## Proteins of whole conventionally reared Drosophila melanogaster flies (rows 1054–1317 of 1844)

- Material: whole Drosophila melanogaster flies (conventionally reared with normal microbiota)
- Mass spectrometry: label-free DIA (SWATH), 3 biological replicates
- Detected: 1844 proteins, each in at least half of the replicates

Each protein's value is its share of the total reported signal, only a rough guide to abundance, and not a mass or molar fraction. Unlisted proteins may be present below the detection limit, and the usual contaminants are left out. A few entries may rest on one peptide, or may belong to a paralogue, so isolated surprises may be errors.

| Rank | Gene | Protein id | Description | Abundance (ppm) | Found in |
| --- | --- | --- | --- | --- | --- |
| 1054 | Dmel\CG5399 | Q9VF46 | GH25158p | 49 | 3/3 |
| 1055 | PNPase | Q9V9X7 | Polyribonucleotide nucleotidyltransferase | 49 | 3/3 |
| 1056 | Dmel\CG30069 | A1Z9M5 | SAXO downstream of blistered | 49 | 3/3 |
| 1057 | CSN3 | Q8SYG2 | COP9 signalosome complex subunit 3 | 49 | 2/3 |
| 1058 | CG17926 | M9NFP8 | Uncharacterized protein, isoform H | 49 | 3/3 |
| 1059 | und | Q9VL89 | Methionine aminopeptidase 2 | 49 | 3/3 |
| 1060 | Ugt35C1 | Q9VGT8 | UDP-glucuronosyltransferase | 49 | 3/3 |
| 1061 | beta'COP | O62621 | Coatomer subunit beta' | 48 | 3/3 |
| 1062 | CG3107 | Q9V9E3 | Presequence protease, mitochondrial | 48 | 3/3 |
| 1063 | Sar1 | Q9VD29 | small monomeric GTPase | 48 | 3/3 |
| 1064 | eIF3i | O02195 | Eukaryotic translation initiation factor 3 subunit I | 48 | 3/3 |
| 1065 | BEST:GH12586 | Q9VSX2 | SHSP domain-containing protein | 48 | 3/3 |
| 1066 | Synd | A0A0B4KH28 | Syndapin, isoform C | 48 | 3/3 |
| 1067 | Pax | Q2PDT4 | Paxillin, isoform F | 48 | 3/3 |
| 1068 | Prosbeta6 | P40304 | Proteasome subunit beta type-1 | 48 | 3/3 |
| 1069 | cpx | Q8IPM8 | Complexin | 47 | 3/3 |
| 1070 | Sec63 | Q9VS57 | J domain-containing protein | 47 | 3/3 |
| 1071 | Cont | Q9VN14 | Contactin | 47 | 3/3 |
| 1072 | CtsF | Q9VN93 | Cathepsin F | 47 | 3/3 |
| 1073 | AP-2alpha | P91926 | AP-2 complex subunit alpha | 47 | 3/3 |
| 1074 | Acat1 | Q9W3N9 | Acetyl-CoA acetyltransferase 1, isoform A | 47 | 3/3 |
| 1075 | HINT1 | Q8STA5 | HIT domain-containing protein | 46 | 3/3 |
| 1076 | vnc | Q9VT75 | N-acetyltransferase domain-containing protein | 46 | 2/3 |
| 1077 | Mlc-c | P54357 | Myosin-2 essential light chain | 46 | 3/3 |
| 1078 | Dmel\CG31465 | Q8IN16 | Uncharacterized protein, isoform D | 46 | 3/3 |
| 1079 | pont | Q9VH07 | RuvB-like helicase 1 | 46 | 3/3 |
| 1080 | primo-1 | P82890 | Low molecular weight phosphotyrosine protein phosphatase 1 | 46 | 3/3 |
| 1081 | CG7766 | Q9W391 | Probable phosphorylase b kinase regulatory subunit alpha | 46 | 3/3 |
| 1082 | ND-MNLL | Q9W3N7 | Complex I-MNLL | 46 | 3/3 |
| 1083 | Neurochondrin | Q9VI25 | Neurochondrin homolog | 46 | 2/3 |
| 1084 | Obp56e | Q7K088 | GEO08224p1 | 46 | 3/3 |
| 1085 | vib | A0A0B4KGG5 | Vibrator, isoform B | 46 | 3/3 |
| 1086 | Dap160 | M9ND00 | Dynamin associated protein 160, isoform D | 46 | 3/3 |
| 1087 | Opa1 | A1Z9N0 | Dynamin-like 120 kDa protein, form S1 | 46 | 3/3 |
| 1088 | Dmel\CG31784 | Q8INZ5 | DUF4201 domain-containing protein | 45 | 2/3 |
| 1089 | TFAM | Q86BR8 | Mitochondrial transcription factor A, isoform B | 45 | 3/3 |
| 1090 | Dmel\CG9399 | Q9VHB1 | Mitochondrial pyruvate carrier | 45 | 3/3 |
| 1091 | Hsp60B | Q9VPS5 | 60 kDa heat shock protein homolog 1, mitochondrial | 45 | 3/3 |
| 1092 | CT30701 | Q9VU17 | MFS domain-containing protein | 45 | 3/3 |
| 1093 | Rpt3 | Q9V405 | AAA domain-containing protein | 45 | 3/3 |
| 1094 | Dmel\CG10151 | B7YZH1 | FI20143p1 | 45 | 3/3 |
| 1095 | l(2)tid | Q27237 | DnaJ homolog l(2)tid, mitochondrial | 45 | 3/3 |
| 1096 | BcDNA:RH54117 | A0A0B4K6E6 | Uncharacterized protein, isoform C | 45 | 3/3 |
| 1097 | Cad86C | Q9VGW1 | Cadherin-86C | 45 | 3/3 |
| 1098 | CG4928 | Q9Y115 | UNC93-like protein | 44 | 3/3 |
| 1099 | EloC | Q7JWD6 | Elongin-C | 44 | 2/3 |
| 1100 | ALiX | Q9VB05 | BRO1 domain-containing protein | 44 | 3/3 |
| 1101 | eIF3b | Q0E940 | Eukaryotic translation initiation factor 3 subunit B | 44 | 3/3 |
| 1102 | sgg | P18431 | Protein kinase shaggy | 44 | 3/3 |
| 1103 | ABCB7 | Q9W0C5 | ATP binding cassette subfamily B member 7, isoform A | 44 | 3/3 |
| 1104 | Mo25 | P91891 | Protein Mo25 | 44 | 3/3 |
| 1105 | Tep4 | M9PDR0 | Thioester-containing protein 4, isoform C | 43 | 3/3 |
| 1106 | Vha36-1 | Q9V7D2 | V-type proton ATPase subunit D 1 | 43 | 3/3 |
| 1107 | bb8 | Q9VCN3 | Glutamate dehydrogenase | 43 | 3/3 |
| 1108 | Dmel\CG7029 | Q86B80 | Uncharacterized protein, isoform A | 43 | 3/3 |
| 1109 | ben | P35128 | Ubiquitin-conjugating enzyme E2 N | 43 | 3/3 |
| 1110 | Tsp42Ed | Q7JWV7 | Tetraspanin | 43 | 3/3 |
| 1111 | l(2)efl | P82147 | Protein lethal(2)essential for life | 43 | 3/3 |
| 1112 | obst-A | Q9VR79 | LD43683p | 43 | 3/3 |
| 1113 | Dmel\CG3702 | Q9VQX6 | LP05054p | 43 | 2/3 |
| 1114 | Spase22-23 | Q9VCA9 | Signal peptidase complex subunit 3 | 42 | 3/3 |
| 1115 | Dmel\CG15531 | Q9VA93 | Fatty acid desaturase domain-containing protein | 42 | 2/3 |
| 1116 | B52 | P26686 | Serine-arginine protein 55 | 41 | 3/3 |
| 1117 | eIF4B | Q7PLL3 | RRM domain-containing protein | 41 | 3/3 |
| 1118 | BG642167 | Q3HKQ1 | BG642167 | 41 | 3/3 |
| 1119 | Gnpda | Q9VMP9 | Glucosamine-6-phosphate deaminase | 41 | 3/3 |
| 1120 | Rpn11 | Q9V3H2 | 26S proteasome non-ATPase regulatory subunit 14 | 41 | 3/3 |
| 1121 | CG8306 | Q960W6 | Putative fatty acyl-CoA reductase CG8306 | 41 | 3/3 |
| 1122 | eIF2beta | P41375 | Eukaryotic translation initiation factor 2 subunit 2 | 41 | 3/3 |
| 1123 | CCT2 | Q9W392 | CCT-beta | 41 | 3/3 |
| 1124 | Vps24 | Q9VN02 | GH14561p | 41 | 2/3 |
| 1125 | Cyp9f2 | Q9VG82 | Probable cytochrome P450 9f2 | 41 | 3/3 |
| 1126 | Usp14 | Q9VKZ8 | Ubiquitin carboxyl-terminal hydrolase | 41 | 3/3 |
| 1127 | Marf | Q7YU24 | Transmembrane GTPase Marf | 41 | 3/3 |
| 1128 | mei-41 | Q9VXG8 | Serine/threonine-protein kinase ATR | 41 | 3/3 |
| 1129 | Dmel\CG6432 | Q9VC92 | Acyl-CoA synthetase short-chain family member 3, mitochondrial | 41 | 3/3 |
| 1130 | Dmel\CG18135 | Q86BI9 | Uncharacterized protein, isoform D | 41 | 3/3 |
| 1131 | Dmel\CG42564 | Q9VI17 | SCP domain-containing protein | 40 | 3/3 |
| 1132 | Dmel\CG1513 | A1Z814 | Oxysterol-binding protein | 40 | 3/3 |
| 1133 | Stoml2 | Q9W1F7 | PHB domain-containing protein | 40 | 3/3 |
| 1134 | Hrb87F | P48810 | Heterogeneous nuclear ribonucleoprotein 87F | 40 | 3/3 |
| 1135 | CG8475 | Q9VLS1 | Probable phosphorylase b kinase regulatory subunit beta | 40 | 3/3 |
| 1136 | Rpt5 | Q9V3V6 | AAA domain-containing protein | 40 | 3/3 |
| 1137 | deltaCOP | Q9W555 | Coatomer subunit delta | 40 | 3/3 |
| 1138 | mat | Q9W0L3 | Uncharacterized protein | 40 | 3/3 |
| 1139 | CanA-14F | Q9VXF1 | Serine/threonine-protein phosphatase 2B catalytic subunit 3 | 40 | 3/3 |
| 1140 | Dmel\CG43093 | A0A0B4K6X5 | Uncharacterized protein | 39 | 3/3 |
| 1141 | Fpps | Q7KN61 | Farnesyl pyrophosphate synthase | 39 | 3/3 |
| 1142 | Dmel\CG5973 | Q9VM11 | CRAL-TRIO domain-containing protein | 39 | 3/3 |
| 1143 | TpnC47D/TpnC73F | P47948 | Troponin C, isoform 2 | 39 | 3/3 |
| 1144 | Dmel\CG7632 | Q9VP50 | AB hydrolase-1 domain-containing protein | 39 | 3/3 |
| 1145 | mRpL19 | Q9VHN6 | Large ribosomal subunit protein bL19m | 39 | 3/3 |
| 1146 | RpL34b | Q9VHE5 | 60S ribosomal protein L34 | 39 | 2/3 |
| 1147 | CtBP | O46036 | C-terminal-binding protein | 39 | 3/3 |
| 1148 | CG2176 | Q0KHY8 | VhaAC45-related protein, isoform B | 38 | 3/3 |
| 1149 | Myo61F | Q23979 | Unconventional myosin IC | 38 | 3/3 |
| 1150 | CG5171-RC | C9QPE7 | Trehalose 6-phosphate phosphatase | 38 | 3/3 |
| 1151 | Enoph | Q9VN95 | Enolase-phosphatase E1 | 38 | 2/3 |
| 1152 | sel | Q7JXF7 | Protein seele | 38 | 3/3 |
| 1153 | Dmel\CG4186 | Q9VPC2 | Coiled-coil-helix-coiled-coil-helix domain-containing protein 7 | 38 | 3/3 |
| 1154 | wbl | O44342 | Protein windbeutel | 38 | 3/3 |
| 1155 | Dlic | Q9VZ20 | Dynein light intermediate chain | 38 | 3/3 |
| 1156 | Mpi | Q9VH77 | Mannose-6-phosphate isomerase | 38 | 3/3 |
| 1157 | Dmel\CG14556 | Q9VBH0 | IP09281p | 38 | 2/3 |
| 1158 | Pcyt1 | Q7K4C7 | CTP_transf_like domain-containing protein | 38 | 3/3 |
| 1159 | GC1 | Q9VGF7 | Glutamate carrier 1, isoform A | 38 | 3/3 |
| 1160 | Dmel\CG10512 | Q9VP68 | Uncharacterized protein, isoform A | 37 | 3/3 |
| 1161 | Tg | Q9VLU2 | TGc domain-containing protein | 37 | 3/3 |
| 1162 | Oat | Q9VW26 | Ornithine aminotransferase, mitochondrial | 37 | 2/3 |
| 1163 | CCT6 | Q9VXQ5 | Chaperonin containing TCP1 subunit 6 | 37 | 3/3 |
| 1164 | Acsf2 | Q9VMR6 | Medium-chain acyl-CoA ligase ACSF2, mitochondrial | 37 | 3/3 |
| 1165 | GCS2beta | Q9VJD1 | Glucosidase 2 subunit beta | 37 | 3/3 |
| 1166 | twr | O97066 | Signal peptidase complex catalytic subunit SEC11 | 37 | 2/3 |
| 1167 | Dmel\CG10098 | Q9VI64 | LD30995p | 37 | 3/3 |
| 1168 | Ubqn | Q9VWD9 | Ubiquilin-like protein | 37 | 2/3 |
| 1169 | Dmel\CG2915 | Q0E9F9 | Zinc carboxypeptidase A 1 | 37 | 3/3 |
| 1170 | GstE7 | A1ZB72 | Glutathione S transferase E7 | 36 | 3/3 |
| 1171 | Vap33 | Q9W4N8 | MSP domain-containing protein | 36 | 3/3 |
| 1172 | fray | A0A126GUV7 | Non-specific serine/threonine protein kinase | 36 | 3/3 |
| 1173 | Dmel\CG10237 | Q9VIW5 | CRAL-TRIO domain-containing protein | 36 | 3/3 |
| 1174 | mod | P13469 | DNA-binding protein modulo | 36 | 3/3 |
| 1175 | CG16933 | Q8IPX4 | Uncharacterized protein, isoform A | 36 | 3/3 |
| 1176 | Dmel\CG6983 | Q9VSK4 | Adipose-secreted signaling protein | 36 | 3/3 |
| 1177 | CG8775 | Q8INH6 | glutamyl aminopeptidase | 36 | 3/3 |
| 1178 | Rpn6 | Q7KLV9 | 26S proteasome non-ATPase regulatory subunit 11 | 36 | 3/3 |
| 1179 | ValRS | A0A0B4KF06 | Valyl-tRNA synthetase | 36 | 3/3 |
| 1180 | SkpB | Q7KJ69 | GEO01805p1 | 36 | 3/3 |
| 1181 | faf | P55824 | Probable ubiquitin carboxyl-terminal hydrolase FAF | 36 | 2/3 |
| 1182 | hebe | Q7K568 | GH10642p | 35 | 3/3 |
| 1183 | Dmel\CG9911 | Q95TL8 | Thioredoxin domain-containing protein | 35 | 3/3 |
| 1184 | CG9416-PA | Q8MT48 | Peptidase_M28 domain-containing protein | 35 | 3/3 |
| 1185 | RpL35A | Q9VNB9 | 60S ribosomal protein L35a | 35 | 3/3 |
| 1186 | Dmel\CG1416 | Q9V9Q4 | Aha1_N domain-containing protein | 35 | 3/3 |
| 1187 | BVR | Q9VH72 | NAD(P)-bd_dom domain-containing protein | 35 | 3/3 |
| 1188 | CG117799 | Q9VDZ7 | Mitochondrial import inner membrane translocase subunit TIM44 | 35 | 3/3 |
| 1189 | Dmel\CG10514 | Q9VBT6 | CHK domain-containing protein | 35 | 3/3 |
| 1190 | CG5790 | Q9VJ90 | non-specific serine/threonine protein kinase | 35 | 3/3 |
| 1191 | gammaCOP | Q8I0G5 | Coatomer subunit gamma | 35 | 3/3 |
| 1192 | CG6152 | A1Z9F4 | NAD(+) kinase | 35 | 3/3 |
| 1193 | Lon | Q7KUT2 | Lon protease homolog, mitochondrial | 34 | 3/3 |
| 1194 | Ostgamma | Q8SY53 | GH11935p | 34 | 3/3 |
| 1195 | Dmel\CG34215 | A8DY49 | SVWC domain-containing protein | 34 | 3/3 |
| 1196 | ND-19 | Q9W125 | NADH dehydrogenase [ubiquinone] 1 alpha subcomplex subunit 8 | 34 | 3/3 |
| 1197 | Snap25 | P36975 | Synaptosomal-associated protein 25 | 34 | 3/3 |
| 1198 | GluProRS | P28668 | Bifunctional glutamate/proline--tRNA ligase | 34 | 3/3 |
| 1199 | shv | Q9VPQ2 | DnaJ homolog shv | 34 | 2/3 |
| 1200 | Cds | P56079 | Phosphatidate cytidylyltransferase, photoreceptor-specific | 34 | 3/3 |
| 1201 | Apoltp | Q7KTG2 | Apolipoprotein lipid transfer particle | 33 | 2/3 |
| 1202 | Spn43Ab | A1Z6V5 | SERPIN domain-containing protein | 33 | 3/3 |
| 1203 | CysRS | Q7KN90 | Cysteine--tRNA ligase, cytoplasmic | 33 | 3/3 |
| 1204 | Tsf2 | Q9VTZ5 | Transferrin 2 | 33 | 3/3 |
| 1205 | MRP | Q7KTC0 | Multidrug-Resistance like protein 1, isoform I | 33 | 3/3 |
| 1206 | Arlr | Q9VZ49 | Endoribonuclease Arlr | 33 | 3/3 |
| 1207 | Dmel\CG14445 | X2JAM0 | Uncharacterized protein, isoform C | 33 | 3/3 |
| 1208 | HDAC6 | M9PJN5 | UBP-type domain-containing protein | 33 | 3/3 |
| 1209 | CG4666 | Q9W440 | Protein THEM6 | 32 | 3/3 |
| 1210 | Nap1 | Q9W1G7 | LD21576p | 32 | 3/3 |
| 1211 | ps | A0A0B4KGY6 | RNA-binding protein Pasilla | 32 | 3/3 |
| 1212 | CG12259 | Q9VAY7 | Protein FAM50 homolog | 32 | 3/3 |
| 1213 | Tom40 | Q9U4L6 | Mitochondrial import receptor subunit TOM40 homolog 1 | 32 | 3/3 |
| 1214 | Gbs-76A | Q9VVY3 | Glycogen-binding subunit 76A | 32 | 3/3 |
| 1215 | ppl | Q9U616 | Glycine cleavage system H protein, mitochondrial | 32 | 3/3 |
| 1216 | ttm50 | Q9W4V8 | Mitochondrial import inner membrane translocase subunit TIM50-C | 32 | 3/3 |
| 1217 | osy | Q86P18 | ABC transporter domain-containing protein | 32 | 3/3 |
| 1218 | Dmel\CG14933 | Q9VKE7 | Kazal-like domain-containing protein | 32 | 3/3 |
| 1219 | Tsp5D | M9PDV2 | Tetraspanin | 32 | 2/3 |
| 1220 | CD98hc | A0A0B4KGE4 | CD98 heavy chain, isoform G | 32 | 3/3 |
| 1221 | REG | Q9V3P3 | LD45860p | 32 | 3/3 |
| 1222 | Gint3 | Q7K0S5 | UBX domain-containing protein | 32 | 3/3 |
| 1223 | CG8891 | Q9VMW7 | Inosine triphosphate pyrophosphatase | 31 | 3/3 |
| 1224 | CT37177 | Q9VQT5 | BPTI/Kunitz inhibitor domain-containing protein | 31 | 3/3 |
| 1225 | Dek | Q8T0D3 | SAP domain-containing protein | 31 | 3/3 |
| 1226 | BEST:LD29996 | Q9VNA3 | GH21273p | 31 | 3/3 |
| 1227 | CG12726 | Q9VYC9 | Chitin-binding type-2 domain-containing protein | 31 | 3/3 |
| 1228 | Ntf-2 | Q9VRD6 | NTF2 domain-containing protein | 31 | 3/3 |
| 1229 | CT19169 | Q961R9 | MFS domain-containing protein | 31 | 3/3 |
| 1230 | Non2 | Q9VZY0 | SWIB domain-containing protein | 31 | 3/3 |
| 1231 | Dmel\CG1236 | Q8I725 | Glyoxylate reductase/hydroxypyruvate reductase | 31 | 3/3 |
| 1232 | inaD | Q24008 | Inactivation-no-after-potential D protein | 30 | 3/3 |
| 1233 | Nfs1 | Q9VKD3 | Cysteine desulfurase, mitochondrial | 30 | 3/3 |
| 1234 | Nt5c | A1Z7V9 | FI20020p1 | 30 | 3/3 |
| 1235 | CG30022 | Q86PD3 | Lactamase_B domain-containing protein | 30 | 3/3 |
| 1236 | Dmel\CG6225 | Q9VG44 | RE14195p | 30 | 3/3 |
| 1237 | CG10135 | Q9VG26 | MIP06012p | 30 | 3/3 |
| 1238 | VhaAC45 | Q7JR49 | V-type proton ATPase subunit S1 | 30 | 3/3 |
| 1239 | Jon65Aiii | Q9VRS3 | Peptidase S1 domain-containing protein | 30 | 3/3 |
| 1240 | AlaRS | Q9VLM8 | Alanine--tRNA ligase, cytoplasmic | 30 | 3/3 |
| 1241 | Nepl15 | Q9VCU1 | FI07649p | 30 | 3/3 |
| 1242 | Gasp | Q9VNL0 | Gasp, isoform A | 30 | 3/3 |
| 1243 | nwk | X2JAU8 | Protein nervous wreck | 30 | 3/3 |
| 1244 | Manf | Q9XZ63 | Mesencephalic astrocyte-derived neurotrophic factor homolog | 30 | 3/3 |
| 1245 | Sfp24Bb | B4ZJ91 | BPTI/Kunitz inhibitor domain-containing protein | 29 | 3/3 |
| 1246 | inaC | P13677 | Protein kinase C, eye isozyme | 29 | 3/3 |
| 1247 | Dmel\CG11771 | Q9VC06 | Peptidase_M3 domain-containing protein | 29 | 3/3 |
| 1248 | vig | Q9V426 | HABP4_PAI-RBP1 domain-containing protein | 29 | 3/3 |
| 1249 | Eb1 | A1Z6P3 | Eb1, isoform F | 29 | 3/3 |
| 1250 | mfas | Q86B94 | FI19380p1 | 29 | 3/3 |
| 1251 | Syt1 | P21521 | Synaptotagmin 1 | 29 | 3/3 |
| 1252 | SmD3 | O44437 | Small nuclear ribonucleoprotein Sm D3 | 29 | 3/3 |
| 1253 | Dmel\CG34132 | Q0E8V7 | Mitochondrial import inner membrane translocase subunit | 29 | 3/3 |
| 1254 | uex | A0A0B7P9G0 | Unextended protein | 29 | 3/3 |
| 1255 | Ca-alpha1D | Q24270 | Voltage-dependent calcium channel type D subunit alpha-1 | 29 | 2/3 |
| 1256 | DnaJ-1 | Q24133 | DnaJ protein homolog 1 | 29 | 3/3 |
| 1257 | Cyp9b2 | Q9V4I1 | Cytochrome P450 9b2 | 28 | 3/3 |
| 1258 | Cyp4d1 | P33269 | Cytochrome P450 4d1 | 28 | 2/3 |
| 1259 | CG13621 | Q9VC53 | BolA-like protein DDB_G0274169 | 28 | 3/3 |
| 1260 | Pgm2a | A1Z7P1 | Phosphoglucomutase 2a | 28 | 3/3 |
| 1261 | CG7639 | Q9V784 | SAM50-like protein CG7639 | 28 | 3/3 |
| 1262 | coro | A0A0B4KEJ7 | Coronin | 28 | 3/3 |
| 1263 | Dmel\CG16956 | Q9VJY0 | Uncharacterized protein | 28 | 2/3 |
| 1264 | blp | Q9VF08 | Mitochondrial import inner membrane translocase subunit Tim16 | 28 | 3/3 |
| 1265 | Ir94f | Q8IMY8 | Ionotropic receptor 94f | 28 | 3/3 |
| 1266 | Jhbp14 | Q9Y143 | BcDNA.GH05536 | 28 | 3/3 |
| 1267 | BP1015 | Q2PE19 | DUF753 domain-containing protein | 28 | 3/3 |
| 1268 | Dmel\CG2310 | Q7JZY1 | RE06389p | 28 | 3/3 |
| 1269 | Cadps | Q9NHE5 | Calcium-dependent secretion activator | 28 | 2/3 |
| 1270 | LKRSDH | Q9VLX0 | Lysine ketoglutarate reductase | 27 | 3/3 |
| 1271 | ScpX | Q9VJ43 | Non-specific lipid-transfer protein | 27 | 3/3 |
| 1272 | Vps4 | Q9Y162 | Vesicle-fusing ATPase | 27 | 3/3 |
| 1273 | Dmel\CG9628 | Q9VUF9 | GH08457p | 27 | 2/3 |
| 1274 | Dmel\CG9281 | Q9VXR5 | ATP-binding cassette sub-family F member 2 | 27 | 3/3 |
| 1275 | Ras64B | P04388 | Ras-like protein 2 | 27 | 3/3 |
| 1276 | eIF3h | Q9U9Q4 | Eukaryotic translation initiation factor 3 subunit H | 27 | 3/3 |
| 1277 | rtp | Q9VN91 | MORN repeat-containing protein 4 homolog | 27 | 3/3 |
| 1278 | Ak3 | Q9VGU6 | GTP:AMP phosphotransferase, mitochondrial | 27 | 3/3 |
| 1279 | CG3760 | Q8MMC4 | Protein CDV3 homolog | 27 | 3/3 |
| 1280 | raw | Q9VLI4 | Raw, isoform A | 27 | 3/3 |
| 1281 | anon-EST:Posey161 | Q9VHK7 | GEO07179p1 | 27 | 3/3 |
| 1282 | D1 | P22058 | Chromosomal protein D1 | 26 | 3/3 |
| 1283 | NP_649372 | Q9VNX0 | Uncharacterized protein, isoform A | 26 | 3/3 |
| 1284 | Drs | P41964 | Drosomycin | 26 | 3/3 |
| 1285 | CG15703 | A1ZAC8 | MADF domain-containing protein | 26 | 2/3 |
| 1286 | Dmel\CG2663 | Q8I099 | CRAL-TRIO domain-containing protein | 26 | 3/3 |
| 1287 | Syx1A | Q24547 | Syntaxin-1A | 26 | 3/3 |
| 1288 | SkpA | O77430 | GEO01111p1 | 26 | 3/3 |
| 1289 | Nepl19 | Q9VAS1 | Neprilysin-like 19 | 26 | 2/3 |
| 1290 | Pex6 | A1Z8D1 | Peroxin 6, isoform D | 26 | 2/3 |
| 1291 | dod | P54353 | Putative peptidyl-prolyl cis-trans isomerase dodo | 26 | 2/3 |
| 1292 | FBXL8 | Q9VAZ0 | F-box domain-containing protein | 25 | 2/3 |
| 1293 | Hmgs | Q7K4Q9 | 3-hydroxy-3-methylglutaryl coenzyme A synthase | 25 | 3/3 |
| 1294 | CG13665 | Q8IMT4 | CHK domain-containing protein | 25 | 3/3 |
| 1295 | Dmel\CG5107 | Q9VBQ4 | GH01257p | 25 | 3/3 |
| 1296 | BEST:GH25016 | Q8SYQ4 | SVWC domain-containing protein | 25 | 3/3 |
| 1297 | unc-13 | H9XVP2 | Unc-13, isoform E | 25 | 3/3 |
| 1298 | Ppat-Dpck | Q9VRP4 | CTP_transf_like domain-containing protein | 25 | 3/3 |
| 1299 | Tmep | A1A714 | IP17403p | 25 | 2/3 |
| 1300 | bel | Q9VHP0 | ATP-dependent RNA helicase bel | 25 | 3/3 |
| 1301 | emb | Q9TVM2 | Exportin-1 | 25 | 3/3 |
| 1302 | Spg7 | Q9W4W8 | AAA domain-containing protein | 25 | 2/3 |
| 1303 | Arf4 | P40945 | ADP ribosylation factor 4 | 25 | 3/3 |
| 1304 | Gld | P18173 | Glucose dehydrogenase [FAD, quinone] | 24 | 3/3 |
| 1305 | Dmel\CG5618 | Q9VPH6 | LP10922p | 24 | 3/3 |
| 1306 | fiz | Q9VY04 | Fezzik, isoform A | 24 | 3/3 |
| 1307 | sqh | P40423 | Myosin regulatory light chain sqh | 24 | 3/3 |
| 1308 | TyrRS | Q9VV60 | Tyrosine--tRNA ligase | 24 | 3/3 |
| 1309 | atilla | Q9VK99 | Protein quiver | 24 | 3/3 |
| 1310 | Vps60 | Q9VVI9 | Charged multivesicular body protein 5 | 24 | 3/3 |
| 1311 | EG:103E12.2 | Q9W5B4 | GH18858p | 24 | 3/3 |
| 1312 | RpL19 | P36241 | Large ribosomal subunit protein eL19 | 24 | 3/3 |
| 1313 | ksh | Q9VWH8 | Protein kish | 24 | 3/3 |
| 1314 | Dhc93AB | A0A0B4KHJ4 | Dynein heavy chain at 93AB, isoform C | 24 | 3/3 |
| 1315 | Girdin | Q9VZT7 | HOOK_N domain-containing protein | 23 | 3/3 |
| 1316 | Rm62 | P19109 | ATP-dependent RNA helicase p62 | 23 | 3/3 |
| 1317 | EMC1 | Q9VHY6 | ER membrane protein complex subunit 1 | 23 | 3/3 |